Plasmodium berghei UIS2 – Serine/threonine-protein phosphatase UIS2 [A0A509AQ20]

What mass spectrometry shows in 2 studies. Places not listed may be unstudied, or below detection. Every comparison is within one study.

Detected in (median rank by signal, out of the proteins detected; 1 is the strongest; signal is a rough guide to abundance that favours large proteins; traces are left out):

• salivary gland (Anopheles gambiae with Plasmodium berghei) | rank 1200 of 3000 (1 study)
• schizonts | rank 1200 of 1800 (1 study)

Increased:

• Plasmodium berghei infection vs uninfected, in salivary glands of adult female Anopheles gambiae mosquitoes: quantified only in P. berghei infected (n=3)